Title: Galns, N-acetylgalactosamine-6-sulfatase, Mus musculus

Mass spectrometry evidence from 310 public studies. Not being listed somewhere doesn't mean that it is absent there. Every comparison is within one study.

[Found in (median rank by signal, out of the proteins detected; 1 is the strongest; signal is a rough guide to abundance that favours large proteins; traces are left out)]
urine [rank 78 of 500 (6 studies, 42 to 210)]
podocytes [rank 450 of 7400 (1 study)]
liver endothelial cells [rank 490 of 4100 (1 study)]
preosteoclasts [rank 720 of 5600 (1 study)]
Hoxb8-derived macrophages [rank 800 of 5100 (2 studies, 760 to 830)]
lung neutrophils [rank 710 of 4000 (2 studies, 640 to 780)]
bone marrow neutrophils [rank 730 of 3700 (4 studies, 470 to 990)]
macrophages [rank 890 of 5500 (2 studies, 780 to 1000)]
bone marrow-derived macrophages [rank 860 of 5100 (11 studies, middle half 680 to 1200)]
bone marrow inflammatory monocytes [rank 1000 of 6700 (1 study)]
intestine [rank 1100 of 7600 (3 studies, 1100 to 3400)]
blood basophils [rank 820 of 3700 (1 study)]
feces (microbial community with Mus musculus) [rank 380 of 750 (1 study)]
synovial fluid cells [rank 770 of 3100 (1 study)]
cultured microglia [rank 1200 of 7000 (1 study)]
pancreatic islets [rank 1200 of 5900 (5 studies, 900 to 1700)]
Hoxb8-derived neutrophils [rank 1000 of 3900 (1 study)]
splenic red pulp macrophages [rank 1300 of 6400 (1 study)]
liver sinusoidal endothelial cells [rank 1300 of 6500 (1 study)]
kidney tubules [rank 1300 of 6100 (2 studies)]
alveolar macrophages [rank 1100 of 4000 (1 study)]
tear fluid [rank 580 of 1100 (2 studies, 440 to 720)]
lineage-negative bone marrow cells [rank 1100 of 4000 (1 study)]
sublingual gland [rank 1100 of 3900 (1 study)]
AML cells [rank 1400 of 5600 (1 study)]
N9 microglia [rank 1500 of 6300 (1 study)]
cerebrospinal fluid [rank 830 of 1900 (3 studies, 550 to 1000)]
bone marrow-derived dendritic cells [rank 950 of 2600 (1 study)]
MIN6 cells [rank 1800 of 8300 (1 study)]
Renca cells [rank 600 of 920 (1 study)]
reprogrammed hepatocytes [rank 1200 of 3800 (1 study)]
gonadal white adipocytes [rank 1800 of 7600 (1 study)]
kidney [rank 1500 of 5200 (24 studies, middle half 1200 to 1900)]
Th17 cells [rank 1600 of 6000 (1 study)]
dorsal root ganglion macrophages [rank 910 of 1900 (1 study)]
monocytic MDSCs [rank 920 of 1900 (1 study)]
bronchoalveolar lavage fluid [rank 920 of 1900 (2 studies, 630 to 1200)]
cecal contents (microbial community with Mus musculus) [rank 910 of 1800 (1 study)]
forearm bone [rank 1700 of 6400 (1 study)]
bone marrow monocytes [rank 1400 of 4100 (1 study)]
pelvis [rank 1700 of 6100 (1 study)]
bone marrow-derived dendritic cells (Mus musculus with Murine coronavirus) [rank 1100 of 2600 (1 study)]
cortical astrocytes [rank 1800 of 6500 (1 study)]
femur [rank 1800 of 6200 (1 study)]
calvaria [rank 1600 of 4600 (1 study)]
glomerulus [rank 2000 of 7200 (2 studies, 1800 to 2300)]
bone marrow [rank 1700 of 4400 (4 studies, 1500 to 2600)]
hepatocytes [rank 2100 of 6600 (3 studies, 1600 to 2200)]
C2C12 myotubes [rank 2000 of 5300 (2 studies, 1900 to 2000)]
peritoneal macrophages [rank 2200 of 6800 (1 study)]
saliva [rank 1400 of 2700 (1 study)]
jejunum [rank 2400 of 7600 (2 studies, 1700 to 3200)]
blood progenitor cells [rank 2600 of 8300 (1 study)]
blood plasma [rank 1400 of 2400 (1 study)]
microglia [rank 2100 of 5600 (8 studies, middle half 1700 to 2800)]
cortex [rank 2300 of 6700 (1 study)]
γδT17 cells [rank 2300 of 6100 (1 study)]
blood myeloid cells [rank 2300 of 6000 (1 study)]
lung fibroblasts [rank 2500 of 7100 (1 study)]
NSC-34 cells [rank 2400 of 6300 (1 study)]
hematopoietic progenitor cells [rank 2400 of 6600 (1 study)]
cytotoxic T cells [rank 2500 of 6600 (5 studies, 2000 to 3000)]
J774A.1 cells [rank 2400 of 5900 (1 study)]
peritoneal mast cells [rank 2100 of 4700 (1 study)]
spleen [rank 2700 of 7500 (9 studies, middle half 2400 to 2900)]
renal proximal tubule cells [rank 1400 of 2000 (1 study)]
fibroblasts [rank 2800 of 7900 (1 study)]
submandibular gland [rank 1900 of 3900 (1 study)]
CD8+ T cells [rank 2600 of 6600 (5 studies, 1800 to 3700)]
forebrain [rank 2700 of 7600 (1 study)]
GT1-7 cells [rank 2000 of 3700 (1 study)]
distal colon [rank 2500 of 6000 (1 study)]
glomeruli [rank 3200 of 9700 (1 study)]
immortalized bone marrow-derived macrophages [rank 2200 of 4300 (4 studies, 1200 to 3200)]
liver [rank 2500 of 5600 (53 studies, middle half 2000 to 3000)]
sperm [rank 2300 of 4600 (2 studies, 1800 to 2800)]
induced regulatory T cells [rank 2100 of 3800 (1 study)]
CD4+ T cells [rank 2900 of 7100 (6 studies, 2500 to 3100)]
proximal colon [rank 2600 of 5900 (1 study)]
embryo head [rank 3000 of 7400 (1 study)]
liver-recruited macrophages [rank 2400 of 4600 (1 study)]
osteoclasts [rank 2000 of 3400 (1 study)]
lung [rank 2800 of 6600 (9 studies, middle half 2700 to 3400)]
pancreas [rank 3200 of 7900 (1 study)]
ileum [rank 2800 of 6100 (1 study)]
primary myoblasts [rank 2800 of 6000 (1 study)]
BV-2 cells [rank 3100 of 7100 (2 studies, 2300 to 3800)]
skin fibroblasts [rank 2700 of 5400 (1 study)]
spleen T cells [rank 2100 of 3300 (1 study)]
visceral adipose tissue [rank 2900 of 6300 (2 studies, 1300 to 4600)]
leukemia stem cells [rank 2900 of 6100 (2 studies, 2000 to 3800)]
colon epithelial cells [rank 3100 of 6800 (3 studies, 2600 to 3700)]
colon [rank 3300 of 7500 (5 studies, 2100 to 5800)]
adipose tissue [rank 3100 of 6500 (1 study)]
Th2 cells [rank 3200 of 7200 (2 studies, 2600 to 3800)]
epididymal white adipose tissue [rank 2800 of 5500 (4 studies, 2500 to 3200)]
cecum [rank 2500 of 4200 (1 study)]
colon (Mus musculus with Citrobacter rodentium) [rank 2600 of 4700 (1 study)]
IMG microglial cells [rank 3400 of 7700 (2 studies, 2200 to 4600)]
colon epithelium (Mus musculus with Citrobacter rodentium) [rank 3100 of 6300 (1 study)]
primary neurons [rank 3800 of 9200 (1 study)]
intestinal epithelial cells [rank 3500 of 7300 (1 study)]
RAW264.7 cells [rank 3100 of 5300 (3 studies, 520 to 3700)]
gonadal adipose tissue [rank 3400 of 6400 (1 study)]
pancreatic cancer organoids [rank 3000 of 5100 (1 study)]
lymph node T cells [rank 3600 of 7000 (1 study)]
subcutaneous white adipose tissue [rank 3400 of 6100 (3 studies, 2600 to 4000)]
large intestine [rank 3700 of 7300 (1 study)]
Ba/F3 cells [rank 3000 of 4900 (1 study)]
activated splenocytes [rank 3100 of 5000 (1 study)]
astrocytes [rank 3600 of 6800 (2 studies, 3200 to 4000)]
hepatoma cells [rank 4100 of 8600 (1 study)]
thymus [rank 3900 of 7900 (2 studies, 3300 to 4500)]
pancreatic cancer cells [rank 3700 of 7100 (1 study)]
subcutaneous adipose tissue [rank 3500 of 6200 (2 studies, 1900 to 5100)]
cortical neurons [rank 4100 of 8600 (1 study)]
T cells [rank 3900 of 7400 (1 study)]
MutuDC cells [rank 3600 of 6400 (1 study)]
B cells [rank 3900 of 7500 (1 study)]
peritoneal exudate cells [rank 3100 of 4700 (1 study)]
neuroblastoma tumor [rank 4100 of 8200 (2 studies, 3200 to 5000)]
Hoxb8 progenitor cells [rank 3100 of 4800 (1 study)]
Neuro-2a cells [rank 3900 of 7200 (2 studies, 3400 to 4300)]
mIMCD3 cells [rank 3400 of 5500 (1 study)]
lung tumor [rank 3100 of 4400 (1 study)]
small intestine [rank 3900 of 6900 (1 study)]
activated CD4+ T cells [rank 3400 of 4800 (1 study)]
stomach [rank 4400 of 8000 (2 studies, 3500 to 5200)]
E0771 cells [rank 3900 of 6000 (1 study)]
ovary [rank 4200 of 6900 (2 studies, 3600 to 4800)]
skeletal muscle [rank 4500 of 7500 (2 studies, 3300 to 5600)]
mast cells [rank 4200 of 6600 (1 study)]
sciatic nerve [rank 4400 of 7000 (3 studies, 3000 to 4700)]
brown adipose tissue [rank 4400 of 7000 (2 studies, 3300 to 5400)]
small cell lung cancer cells [rank 4000 of 5700 (1 study)]
striatum [rank 4900 of 8800 (1 study)]
heart [rank 4300 of 6800 (2 studies, 3800 to 4900)]
hippocampus [rank 4400 of 6800 (4 studies, 2100 to 4800)]
embryonic fibroblasts [rank 4400 of 6900 (5 studies, 2700 to 5300)]
dorsal root ganglion [rank 5000 of 8800 (2 studies, 4800 to 5200)]
brain endothelial cells [rank 4300 of 6400 (2 studies, 3600 to 4900)]
cerebral cortex [rank 4500 of 6800 (3 studies, 3200 to 4600)]
C2C12 cells [rank 4600 of 7200 (1 study)]
spermatogonia [rank 4700 of 7300 (1 study)]
brain [rank 4800 of 6900 (7 studies, 4100 to 6300)]
testis [rank 5300 of 8600 (3 studies, 4400 to 5700)]
thalamus [rank 5600 of 8800 (1 study)]
kidney glomerulus [rank 5900 of 8800 (1 study)]

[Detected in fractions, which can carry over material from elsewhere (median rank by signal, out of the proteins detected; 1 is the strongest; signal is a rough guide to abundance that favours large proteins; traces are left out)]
8661 pancreatic cancer cells, culture medium [rank 190 of 2600 (1 study)]
9091 pancreatic cancer cells, culture medium [rank 230 of 2700 (1 study)]
reprogrammed hepatocytes, culture medium [rank 210 of 1700 (1 study)]
pancreatic cancer cells, culture medium [rank 460 of 2800 (1 study)]
bone marrow, membranes [rank 990 of 8500 (1 study)]
bone marrow neutrophils, neutrophil extracellular traps [rank 770 of 4600 (1 study)]
primary hepatocytes, culture medium [rank 680 of 2900 (1 study)]
small intestinal epithelial cells, cytosol [rank 1100 of 4900 (1 study)]
bone marrow, cytoplasm [rank 1600 of 7300 (1 study)]
gonadal white adipocytes, culture medium [rank 1600 of 6900 (1 study)]
bone marrow neutrophils, neutrophil extracellular traps (Mus musculus with SFTS virus) [rank 1200 of 4200 (1 study)]

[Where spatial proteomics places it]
lysosome [kidney]

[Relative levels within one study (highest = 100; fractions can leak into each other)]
kidney 100, liver 35, brain 25
lung 100, kidney 51, thymus 31
cultured microglia 100, BV-2 cells 31, microglia 12
kidney 100, liver 39, brain 23
kidney 100, bone marrow 64, liver 57, spleen 52, down to brain 17
fractions of 4T1 cells: motile vesicles 100, 2800 g pellet 16, large extracellular vesicles 6, blebbisomes 5, down to small extracellular vesicles 3

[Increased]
splenic CD23+ B cells from mice, purified and stimulated in vitro; TLR9 ligand added vs none, in wild-type B cells stimulated with anti-IgM and anti-CD40: 1.5x (n=4)
splenic CD23+ B cells from mice, purified and stimulated in vitro; TLR9 ligand added vs none, in Rock1 knockout B cells stimulated with anti-IgM and anti-CD40: 1.4x (n=4)
B cells purified from lymph nodes of adult C57BL/6 mice; anti-CD40 + IL-4 (40 h) vs naive: 3.3x (n=3)
B cells purified from lymph nodes of adult C57BL/6 mice; anti-IgM + anti-CD40 (40 h) vs naive: 1.9x (n=3)
B cells purified from lymph nodes of adult C57BL/6 mice; anti-IgM + anti-CD40 + IL-4 (40 h) vs naive: 3.5x (n=3)
B cells purified from lymph nodes of adult C57BL/6 mice; anti-IgM + IL-4 (40 h) vs naive: 4.9x (n=3)
bronchoalveolar lavage fluid of mice; LPS (48 h) vs unchallenged, wild type mice: 2.3x
bronchoalveolar lavage fluid of mice; mannose receptor knockout vs wild type, unchallenged: 6.7x
cerebrospinal fluid of 3-month-old C57BL/6J mice; pexidartinib (PLX3397) microglia depletion vs untreated control: 2.3x (n=9)
mouse embryonic fibroblasts and early iPSC colonies during reprogramming with Yamanaka factors; CYLD-deficient vs wild-type, day 3 of reprogramming: quantified only in KO day 3 (n=3)
epididymal visceral white adipose tissue of mice; 8 weeks high-fat diet vs 8 weeks regular chow: 6.7x (n=5)
epididymal visceral white adipose tissue of mice; 4 weeks high-fat diet then 4 weeks chow vs 8 weeks regular chow: 12x (n=5)
mouse EPP2 pancreatic cancer cells with doxycycline-induced Cas9; 50 nM rapamycin (40 h) vs DMSO in Elp3 knockout cells: 1.6x (n=5)
medium conditioned for 24 h by gonadal white adipose tissue adipocytes from high-fat-diet-fed mice; medium from Atg7 knockout adipocytes vs medium from wild type adipocytes, both on high-fat diet: 1.8x (n=4)
neutrophils differentiated from mouse Hoxb8 cells for 4 days vs mouse Hoxb8 cell-derived progenitors, before differentiation; day 4 neutrophils vs day 0 progenitors, control cells: 6.8x (n=3)
mini-gut organoids grown from mouse Lgr5+ intestinal stem cells in Matrigel; differentiated enterocyte-like state (Wnt inhibition with IWP-2) vs crypt-like state (Wnt stimulation with CHIR99021): 1.5x (n=3)
mini-gut organoids grown in Matrigel from mouse Lgr5+ intestinal stem cells; differentiated (Wnt inhibition, IWP-2) vs crypt-like (Wnt stimulation, CHIR99021): 1.5x (n=3)
liver of mice; liver-specific Lonp1 knockout vs wild type: 1.6x (n=3)
lung tissue of mice; bleomycin-induced fibrosis at day 28 vs healthy day 0: 1.7x (n=4)
cultured primary mouse mast cells; IgE and IL-33 vs untreated: 1.6x (n=4)
cultured primary mouse mast cells; IgE, IL-4 and IL-33 vs untreated: 1.6x (n=4)
pancreas of mice; cerulein-induced acute pancreatitis vs sham: 1.6x (n=6)
right ventricle of mice; Pkp2 conditional knockout vs control: 1.8x (n=5)
right ventricle of adult mice; chronic hypoxia vs standard chow diet (normoxia): 1.6x (n=4)
back skin of adult mice; imiquimod with vehicle gel vs vehicle gel only: 1.7x (n=6)
sorted male germ cells from mouse testis; zygotene vs leptotene spermatocytes: 5.2x (n=3)
superior mesenteric artery of 14-week-old mice; smooth muscle-specific LRP1 knockout vs wild type: quantified only in LRP1 knockout (n=4)
urine of mice; 2 weeks of hormone pellet vs before treatment: 2.3x (n=8)
urine of mice; 4 weeks of hormone pellet vs before treatment: 3.4x (n=8)
urine of mice; 8 weeks of hormone pellet vs before treatment: 4.3x (n=8)

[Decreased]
secreted proteins in concentrated culture supernatant of mouse 9091 pancreatic cancer cells; trametinib plus nintedanib (3 days) vs untreated: 5.2x (n=3)
secreted proteins in concentrated culture supernatant of mouse 9091 pancreatic cancer cells; trametinib plus nintedanib (7 days) vs untreated: 4.4x (n=3)
primary B cells from mouse lymph nodes; activated vs naive: 1.8x (n=3)
bone marrow-derived macrophages from mice; LPS (24 h) vs untreated, wild type: 2.1x (n=3)
primary CD4+ T cells from mice transduced with an empty vector; CD3/CD28 activation for 48 h vs non-stimulated, empty vector: 1.5x (n=4)
CD8+ T cells from wild-type mice; CD3/CD28 stimulation for 48 h vs not stimulated, Foxk1 knockout: 3x (n=4)
mouse embryonic fibroblasts and early iPSC colonies during reprogramming with Yamanaka factors; day 3 vs day 0 of reprogramming, CYLD-deficient: 1.7x (n=3)
immortalized mouse macrophages (wild type); LPS (6 h) vs untreated: 3.4x (n=3)
immortalized mouse macrophages (wild type); LPS (24 h) vs untreated: 3.3x (n=3)
intestinal epithelial cells isolated from the colon of mice; wild-type Citrobacter rodentium infection vs uninfected: 1.5x (n=2)
mitochondria isolated from liver of adult C3H/HeJ mice; DEN-induced tumor vs saline-treated liver: 2.6x (n=8)
liver tissue of adult male C57BL/6N mice on a high-fat diet vs liver tissue of adult male C57BL/6N mice on a chow diet; high-fat diet vs chow diet, both vehicle-treated: 2.8x (n=3)
liver of C57BL/6J mice; 4 weeks vs 1 week of age: 2.1x (n=10)
liver of mice; high-fat diet vs low-fat diet: 1.5x (n=5)
liver of mice; high-fat diet vs normal chow diet: 1.6x (n=8)
allograft tumors of mouse melanoma cells grown in C57BL/6 mice; Ndufs4 knockout vs non-targeting control: 1.4x (n=4)
MutuDC dendritic cell line from mouse; CpG vs mock: 1.5x (n=3)
tears of adult female mice; Pax6+/- mutant vs Pax6+/+ control, basal tears: 1.9x (n=5)
tears of adult male mice; Pax6+/- mutant vs Pax6+/+ control, basal tears: 1.8x (n=5)

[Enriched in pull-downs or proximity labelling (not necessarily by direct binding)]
anti-HA pull-downs from immortalized mouse embryonic fibroblasts; LysoTag lysosome IP vs mock IP, wild-type VPS35: 30x (n=6)
anti-HA pull-downs from immortalized mouse embryonic fibroblasts; LysoTag lysosome IP vs mock IP, VPS35 D620N: 29x (n=6)
anti-HA pull-downs from homozygous VPS35 D620N knock-in mouse embryonic fibroblasts; LysoTag lysosome IP vs mock IP: 7.4x (n=6)
lysosomal immunoprecipitates from doxycycline-inducible Cas9 mouse embryonic fibroblasts expressing TMEM192 tags; TMEM192-3xHA Lyso-IP vs TMEM192-2xFlag control IP: 4.6x (n=4)
lysosome immunoprecipitates from liver of adult mice; LysoTag (L+) lysosome IP vs control (L-) IP: 140x (n=3)
streptavidin pull-downs from mouse MuTuDC dendritic cells expressing TurboID-IRAP; biotin added vs no biotin, after yeast cell uptake: quantified only in with biotin (n=4)
anti-HA lysosome immunoprecipitates from mouse Neuro-2a neuroblastoma cells; TMEM192-3xHA anti-HA LysoIP vs untagged background, cells without human APOE: 30x (n=3)
anti-HA lysosome immunoprecipitates from mouse Neuro-2a neuroblastoma cells; TMEM192-3xHA anti-HA LysoIP vs untagged background, cells expressing human APOE3: 13x (n=3)
anti-HA lysosome immunoprecipitates from mouse Neuro-2a neuroblastoma cells; TMEM192-3xHA anti-HA LysoIP vs untagged background, cells expressing human APOE4: 16x (n=3)

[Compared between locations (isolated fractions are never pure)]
extracellular vesicles from mouse 4T1 breast cancer cells; MoVes vs small EVs: 35x higher (n=3)
extracellular vesicles from mouse 4T1 breast cancer cells; MoVes vs large EVs: 15x higher (n=3)
Mus musculus; kidney vs brain: 4x higher (n=2)
Mus musculus; kidney vs brain: 4.3x higher (n=2)
Mus musculus nuclear extract; kidney vs liver, ZT4: 2.6x higher (n=3)
Mus musculus nuclear extract; kidney vs liver, ZT7: 10x higher (n=3)
Mus musculus; liver vs brain: 1.7x higher (n=2)
Mus musculus; lung vs kidney: 1.5x higher (n=3)
Mus musculus; sorted mast cells vs total peritoneal exudate cells: 3x higher (n=6)